High density lipoprotein binding protein (vigilin) (hdlbp), Xenopus tropicalis

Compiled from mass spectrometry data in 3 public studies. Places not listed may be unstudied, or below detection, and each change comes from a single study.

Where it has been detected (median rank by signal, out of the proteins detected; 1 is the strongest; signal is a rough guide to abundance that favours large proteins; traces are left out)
- back skin: #170 of 2100 (1 study)
- toe tip with claw: #180 of 2100 (1 study)
- toe tip: #300 of 2300 (1 study)
- embryo: #370 of 1900 (1 study)

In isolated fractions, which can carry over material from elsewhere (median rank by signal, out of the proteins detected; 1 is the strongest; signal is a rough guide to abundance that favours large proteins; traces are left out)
- skin, stratum corneum: #190 of 1200 (1 study)

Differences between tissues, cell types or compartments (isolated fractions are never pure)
- Xenopus tropicalis; clawless outer toe tips vs back skin: 2× lower (n=3)